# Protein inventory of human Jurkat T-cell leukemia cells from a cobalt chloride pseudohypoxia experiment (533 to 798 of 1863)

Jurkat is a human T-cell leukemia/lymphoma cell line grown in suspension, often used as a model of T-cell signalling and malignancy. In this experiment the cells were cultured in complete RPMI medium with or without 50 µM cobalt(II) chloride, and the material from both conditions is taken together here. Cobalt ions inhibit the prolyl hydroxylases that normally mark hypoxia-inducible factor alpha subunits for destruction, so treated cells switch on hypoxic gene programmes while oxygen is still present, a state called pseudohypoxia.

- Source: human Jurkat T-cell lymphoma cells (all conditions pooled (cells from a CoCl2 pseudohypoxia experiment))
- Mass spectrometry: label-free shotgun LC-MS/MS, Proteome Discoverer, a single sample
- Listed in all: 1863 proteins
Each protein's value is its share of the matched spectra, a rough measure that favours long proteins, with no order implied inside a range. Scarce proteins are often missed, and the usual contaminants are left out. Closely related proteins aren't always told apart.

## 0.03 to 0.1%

| Gene or accession | Name |
| --- | --- |
| A0A140VJT0 | Serine/threonine-protein phosphatase 2A 55 kDa regulatory subunit B |
| A0A140VJW2 | Stathmin |
| A0A140VJZ1 | Ubiquitin carboxyl-terminal hydrolase |
| A0A140VK46 | Proteasome subunit beta |
| A0A1W2PNV4 | Actin-related protein 2/3 complex subunit 1A |
| A6XGL1 | Transthyretin |
| A8K245 | cDNA FLJ75441, highly similar to Homo sapiens vaccinia related kinase 1 (VRK1), mRNA |
| A8K329 | cDNA FLJ76656, highly similar to Homo sapiens scaffold attachment factor B (SAFB), mRNA |
| A8K4T6 | cDNA FLJ76282, highly similar to Homo sapiens proteasome (prosome, macropain) 26S subunit, non-ATPase, 5 (PSMD5), mRNA |
| A8K4W5 | cDNA FLJ76813, highly similar to Homo sapiens acetyl-Coenzyme A acetyltransferase 2 (acetoacetyl Coenzyme A thiolase), mRNA |
| A8K5B6 | Helicase-like transcription factor |
| A8K6I4 | cDNA FLJ76877, highly similar to Homo sapiens superkiller viralicidic activity 2-like 2 (SKIV2L2), mRNA |
| A8K6Y2 | Serine/threonine-protein phosphatase 2A 56 kDa regulatory subunit |
| A8K9M5 | cDNA FLJ77947, highly similar to Human complement protein C8 beta subunit mRNA |
| A8K9U0 | cDNA FLJ78260, highly similar to Homo sapiens RNA binding motif protein 4, mRNA |
| ABCF2 | ATP-binding cassette, sub-family F (GCN20), member 2 |
| ACAA1 | 3-ketoacyl-CoA thiolase, peroxisomal |
| ACO2 | Aconitate hydratase, mitochondrial |
| ACOX1 | Acyl-coenzyme A oxidase |
| ACTL6A | Actin-like protein 6A |
| ACTR1A | Alpha-centractin |
| ADSL | Adenylosuccinate lyase |
| AFM | Afamin |
| AIFM1 | Apoptosis-inducing factor 1, mitochondrial |
| AIP | Peptidylprolyl isomerase |
| ANXA1 | Annexin A1 |
| APCS | Serum amyloid P-component |
| API5 | Apoptosis inhibitor 5 |
| ARCN1 | Archain 1, isoform CRA_a |
| ARHG | ARHG protein |
| ARTS-1 | Aminopeptidase |
| ATL3 | Atlastin-3 |
| ATXN2L | Ataxin-2-like protein |
| B0AZL7 | cDNA, FLJ79457, highly similar to Insulin-like growth factor-binding proteincomplex acid labile chain |
| B2R6A3 | Na(+)/H(+) exchange regulatory cofactor NHE-RF |
| B2R802 | cDNA, FLJ93681, highly similar to Homo sapiens small nuclear ribonucleoprotein polypeptide A (SNRPA), mRNA |
| B2R960 | cDNA, FLJ94230, highly similar to Homo sapiens thioredoxin-like 1 (TXNL1), mRNA |
| B2R9S4 | cDNA, FLJ94534, highly similar to Homo sapiens capping protein (actin filament), gelsolin-like(CAPG), mRNA |
| B2RAH7 | cDNA, FLJ94921, highly similar to Homo sapiens prolyl endopeptidase (PREP), mRNA |
| B2RAQ8 | cDNA, FLJ95058, highly similar to Homo sapiens carnitine palmitoyltransferase 1A (liver) (CPT1A),nuclear gene encoding mitochondrial protein, mRNA |
| B2RE40 | cDNA, FLJ96911, highly similar to Homo sapiens nucleosomal binding protein 1 (NSBP1), mRNA |
| B3KMC9 | 5'-3' exoribonuclease |
| B3KNU0 | cDNA FLJ30470 fis, clone BRAWH1000040, highly similar to Rap1 GTPase-GDP dissociation stimulator 1 |
| B3KXY9 | cDNA FLJ46359 fis, clone TESTI4049786, highly similar to Hexokinase-1 |
| B4DLN1 | cDNA FLJ60124, highly similar to Mitochondrial dicarboxylate carrier |
| B4DRM3 | cDNA FLJ54492, highly similar to Eukaryotic translation initiation factor 4B |
| B7Z6L0 | Annexin |
| BAZ1B | Tyrosine-protein kinase BAZ1B |
| BCAP31 | B-cell receptor-associated protein 31 |
| BCLAF1 | Bcl-2-associated transcription factor 1 |
| BOP1 | Ribosome biogenesis protein BOP1 |
| BYSL | Bystin |
| C10orf70 | Chromosome 10 open reading frame 70, isoform CRA_b |
| CALU | CALU protein |
| CAT | Catalase |
| CDC73 | Parafibromin |
| CDK5 | Cyclin-dependent kinase 5 |
| CDV3 | CDV3 homolog (Mouse), isoform CRA_a |
| CLIC1 | Chloride intracellular channel protein 1 |
| CMPK1 | UMP-CMP kinase |
| CNOT1 | CCR4-NOT transcription complex subunit 1 |
| COPB2 | Coatomer subunit beta' |
| COTL1 | Coactosin-like protein |
| CPSF1 | Cleavage and polyadenylation specificity factor subunit 1 |
| CSTB | CSTB protein |
| CTNNBL1 | Beta-catenin-like protein 1 |
| CTSD | Cathepsin D |
| CYFIP1 | Cytoplasmic FMR1-interacting protein 1 |
| DBI | Diazepam binding inhibitor, splice form 1D(2) |
| DBN1 | Drebrin A |
| DBNL | Drebrin-like protein |
| DCTN1 | Dynactin subunit 1 |
| DDX42 | ATP-dependent RNA helicase DDX42 |
| DEK | Protein DEK |
| DKFZp667H197 | RNA-binding protein 12 |
| DKFZp686C11235 | Uncharacterized protein DKFZp686C11235 |
| DLAT | Acetyltransferase component of pyruvate dehydrogenase complex |
| DNAJA2 | DnaJ homolog subfamily A member 2 |
| DNAJC8 | DnaJ homolog subfamily C member 8 |
| DNAJC9 | DnaJ homolog subfamily C member 9 |
| DRG1 | Developmentally-regulated GTP-binding protein 1 |
| E9KL30 | Proteasome subunit beta |
| ECHS1 | Enoyl-CoA hydratase, mitochondrial |
| EEF1B2 | Eukaryotic translation elongation factor 1 beta 2, isoform CRA_a |
| EEF1D | Elongation factor 1-delta |
| EIF3F | Eukaryotic translation initiation factor 3 subunit F |
| EIF3M | Eukaryotic translation initiation factor 3 subunit M |
| EIF3S1 | Eukaryotic translation initiation factor 3 subunit J |
| EIF4A2 | Eukaryotic initiation factor 4A-II |
| EIF5B | Eukaryotic translation initiation factor 5B |
| EIF6 | Eukaryotic translation initiation factor 6 |
| ELAC2 | ElaC homolog 2 (E. coli), isoform CRA_b |
| ESD | S-formylglutathione hydrolase |
| ETF1 | Eukaryotic peptide chain release factor subunit 1 |
| ETFA | Electron-transfer-flavoprotein alpha polypeptide isoform 1 |
| FASN | Fatty acid synthase |
| FDFT1 | Squalene synthase |
| FKBP3 | Peptidyl-prolyl cis-trans isomerase FKBP3 |
| FN1 | Fibronectin |
| G3BP2 | Ras-GTPase activating protein SH3 domain-binding protein 2, isoform CRA_a |
| GFPT1 | Glutamine--fructose-6-phosphate aminotransferase [isomerizing] 1 |
| GLRX3 | Glutaredoxin-3 |
| GLUD1 | Epididymis tissue sperm binding protein Li 18mP |
| GNAQ | Guanine nucleotide binding protein (G protein), q polypeptide, isoform CRA_c |
| GNAS | Guanine nucleotide-binding protein G(s) subunit alpha isoforms XLas |
| GOT1 | Aspartate aminotransferase, cytoplasmic |
| GRB2 | Growth factor receptor-bound protein 2 |
| GRPEL1 | GrpE protein homolog 1, mitochondrial |
| GSN | Gelsolin |
| GSPT1 | Eukaryotic peptide chain release factor GTP-binding subunit ERF3A |
| GSTM1 | Glutathione S-transferase Mu 1 |
| GTF2I | General transcription factor II-I |
| H2AX | Histone H2AX |
| HARS1 | Histidine--tRNA ligase, cytoplasmic |
| HAT1 | Histone acetyltransferase type B catalytic subunit |
| HDLBP | High density lipoprotein binding protein (Vigilin), isoform CRA_a |
| HEL-S-34 | Epididymis secretory protein Li 34 |
| HINT1 | Adenosine 5'-monophosphoramidase HINT1 |
| HMGA1 | High mobility group AT-hook 1, isoform CRA_b |
| HMOX2 | Heme oxygenase 2 |
| HNRNPUL1 | Heterogeneous nuclear ribonucleoprotein U-like protein 1 |
| HPRT1 | Hypoxanthine phosphoribosyltransferase |
| IDH3A | Isocitrate dehydrogenase [NAD] subunit alpha, mitochondrial |
| IDH3B | Isocitrate dehydrogenase |
| IGF2BP1 | Insulin-like growth factor 2 mRNA-binding protein 1 |
| IPO11 | Importin-11 |
| IPO7 | Importin-7 |
| IPO9 | Importin-9 |
| JTV1 | JTV1 gene, isoform CRA_a |
| KHDRBS1 | KH domain-containing, RNA-binding, signal transduction-associated protein 1 |
| KIF15 | Kinesin-like protein KIF15 |
| KIF5B-ALK | Tyrosine-protein kinase receptor |
| KLKB1 | Plasma kallikrein |
| KPNA3 | Importin subunit alpha-4 |
| LARP1 | La-related protein 1 |
| LBR | Lamin B receptor, isoform CRA_a |
| LOC102724159 | Uncharacterized protein |
| LRRC47 | Leucine-rich repeat-containing protein 47 |
| LRRC59 | Leucine-rich repeat-containing protein 59 |
| LSM8 | U6 snRNA-associated Sm-like protein LSm8 |
| LUM | Lumican |
| MTDH | Metadherin, isoform CRA_a |
| MTHFD1L | MTHFD1L protein |
| MZB1 | Marginal zone B- and B1-cell-specific protein |
| NAPA | Alpha-soluble NSF attachment protein |
| NCAPG | Non-SMC condensin I complex, subunit G |
| NCBP1 | Nuclear cap-binding protein subunit 1 |
| NELFE | Negative elongation factor E |
| NNT | NAD(P) transhydrogenase, mitochondrial |
| NSF | Vesicle-fusing ATPase |
| NTPCR | Cancer-related nucleoside-triphosphatase |
| NUCB2 | Nucleobindin 2, isoform CRA_b |
| NUDT5 | ADP-sugar pyrophosphatase |
| NUP133 | Nuclear pore complex protein Nup133 |
| NUP188 | Nucleoporin NUP188 |
| OAT | Ornithine aminotransferase, mitochondrial |
| OLA1 | Obg-like ATPase 1 |
| OXSR1 | Serine/threonine-protein kinase OSR1 |
| PABPC4 | Polyadenylate-binding protein |
| PAF1 | Paf1, RNA polymerase II associated factor, homolog (S. cerevisiae), isoform CRA_a |
| PAFAH1B3 | Platelet-activating factor acetylhydrolase IB subunit alpha1 |
| PCMT1 | Protein-L-isoaspartate O-methyltransferase |
| PES1 | Pescadillo homolog |
| PFAS | Phosphoribosylformylglycinamidine synthase (FGAR amidotransferase), isoform CRA_b |
| PFDN2 | Prefoldin subunit 2 |
| PFDN5 | Prefoldin subunit 5 |
| PGLYRP2 | N-acetylmuramoyl-L-alanine amidase |
| PGM1 | Phosphoglucomutase-1 |
| PLIN3 | Perilipin-3 |
| POLD1 | DNA polymerase |
| POLR2B | DNA-directed RNA polymerase II subunit RPB2 |
| PPP1R7 | Protein phosphatase 1, regulatory subunit 7, isoform CRA_b |
| PRDX2 | Peroxiredoxin-2 |
| PRDX3 | Thioredoxin-dependent peroxide reductase, mitochondrial |
| PRKAR1A | Protein kinase, cAMP-dependent, regulatory, type I, alpha (Tissue specific extinguisher 1), isoform CRA_a |
| PROS1 | Protein S isoform 2 |
| PRPF31 | U4/U6 small nuclear ribonucleoprotein Prp31 |
| PRPF4B | PRP4 pre-mRNA processing factor 4 homolog B (Yeast), isoform CRA_a |
| PRPF6 | Pre-mRNA-processing factor 6 |
| PRPS1 | Ribose-phosphate pyrophosphokinase 1 |
| PSMB5 | Proteasome subunit beta type-5 |
| PSMD12 | 26S proteasome non-ATPase regulatory subunit 12 |
| PSMD14 | 26S proteasome non-ATPase regulatory subunit 14 |
| PSMD6 | 26S proteasome non-ATPase regulatory subunit 6 |
| PSME3 | Proteasome (Prosome, macropain) activator subunit 3 (PA28 gamma Ki), isoform CRA_a |
| PTPA | Serine/threonine-protein phosphatase 2A activator |
| PUM3 | Pumilio homolog 3 |
| Q71V07 | Signal recognition particle subunit SRP72 |
| Q8WVX7 | Ribosomal protein S19 |
| RAB5C | RAB5C, member RAS oncogene family, isoform CRA_a |
| RAB7A | Ras-related protein Rab-7a |
| RAC1 | Ras-related C3 botulinum toxin substrate 1 (Rho family, small GTP binding protein Rac1) |
| RAD23A | RAD23 homolog A (S. cerevisiae), isoform CRA_a |
| RAD23B | UV excision repair protein RAD23 homolog B |
| RANBP1 | RAN binding protein 1, isoform CRA_g |
| RAP1B | RAP1B, member of RAS oncogene family, isoform CRA_a |
| RBBP4 | Histone-binding protein RBBP4 |
| RFC1 | Replication factor C subunit 1 |
| RFC4 | Replication factor C subunit 4 |
| RPL12 | Large ribosomal subunit protein uL11 |
| RPL13 | Large ribosomal subunit protein eL13 |
| RPL13A | 60S ribosomal protein L13a |
| RPL14 | RPL14 protein |
| RPL15 | Ribosomal protein L15 |
| RPL18 | 60S ribosomal protein L18 |
| RPL21 | RPL21 protein |
| RPL23 | Large ribosomal subunit protein uL14 |
| RPL23A | 60S ribosomal protein L23a |
| RPL32 | 60S ribosomal protein L32 |
| RPL35 | Large ribosomal subunit protein uL29 |
| RPL36 | Large ribosomal subunit protein eL36 |
| RPL38 | Large ribosomal subunit protein eL38 |
| RPRD1B | Regulation of nuclear pre-mRNA domain-containing protein 1B |
| RPS15 | 40S ribosomal protein S15 |
| RPS18 | Small ribosomal subunit protein uS13 |
| RPS21 | Small ribosomal subunit protein eS21 |
| RPS24 | 40S ribosomal protein S24 |
| RRP1B | Ribosomal RNA processing protein 1 homolog B |
| SART1 | U4/U6.U5 tri-snRNP-associated protein 1 |
| SATB1 | DNA-binding protein SATB1 |
| SDHA | Succinate dehydrogenase [ubiquinone] flavoprotein subunit, mitochondrial |
| SEC23A | Protein transport protein Sec23A |
| SEC24C | Protein transport protein Sec24C |
| SET | SET translocation (Myeloid leukemia-associated), isoform CRA_b |
| SF1 | Splicing factor 1, isoform CRA_h |
| SF3B4 | Splicing factor 3B subunit 4 |
| SKP1 | S-phase kinase-associated protein 1 |
| SLC25A11 | Mitochondrial 2-oxoglutarate/malate carrier protein |
| SMU1 | WD40 repeat-containing protein SMU1 |
| SNRP70 | Small nuclear ribonucleoprotein 70kDa polypeptide (RNP antigen), isoform CRA_b |
| SNRPB | Small nuclear ribonucleoprotein-associated protein |
| SNRPD2 | Small nuclear ribonucleoprotein Sm D2 |
| SNW1 | SNW domain-containing protein 1 |
| SRP68 | Signal recognition particle subunit SRP68 |
| SRSF10 | Serine/arginine-rich splicing factor 10 |
| STAT1 | Signal transducer and activator of transcription 1-alpha/beta |
| STT3A | Dolichyl-diphosphooligosaccharide--protein glycosyltransferase subunit STT3A |
| SUPT6H | Transcription elongation factor SPT6 |
| TARDBP | TAR DNA binding protein, isoform CRA_b |
| TBCD | Tubulin-specific chaperone D |
| TCEA1 | Transcription elongation factor A protein 1 |
| TCOF1 | Treacle protein |
| TERF2IP | Telomeric repeat-binding factor 2-interacting protein 1 |
| THOC2 | THO complex subunit 2 |
| TMX1 | Thioredoxin-related transmembrane protein 1 |
| TNPO1 | Transportin-1 |
| TOMM22 | Mitochondrial import receptor subunit TOM22 homolog |
| TSN | Translin |
| TTLL12 | Tubulin tyrosine ligase-like family, member 12, isoform CRA_a |
| U2SURP | U2 snRNP-associated SURP motif-containing protein |
| UBE2L3 | Ubiquitin-conjugating enzyme E2L 3, isoform CRA_a |
| UBE2S | Ubiquitin-conjugating enzyme E2 S |
| UGGT1 | UDP-glucose:glycoprotein glucosyltransferase 1 |
| UMPS | Uridine monophosphate synthetase (Orotate phosphoribosyl transferase and orotidine-5'-decarboxylase), isoform CRA_b |
| UQCRC1 | Cytochrome b-c1 complex subunit 1, mitochondrial |
| VBP1 | Prefoldin subunit 3 |
| VDAC3 | Non-selective voltage-gated ion channel VDAC3 |
| WARS | Tryptophanyl-tRNA synthetase, isoform CRA_a |
| WDR12 | Ribosome biogenesis protein WDR12 |
| XAB2 | Pre-mRNA-splicing factor SYF1 |
| XPNPEP1 | Xaa-Pro aminopeptidase 1 |
| YA61 | Drug-sensitive protein 1 |
| YWHAG | 14-3-3 protein gamma |
| YWHAH | Tyrosine 3-monooxygenase/tryptophan 5-monooxygenase activation protein, eta polypeptide, isoform CRA_b |
| ZAP70 | Tyrosine-protein kinase ZAP-70 |
| ZNF326 | DBIRD complex subunit ZNF326 |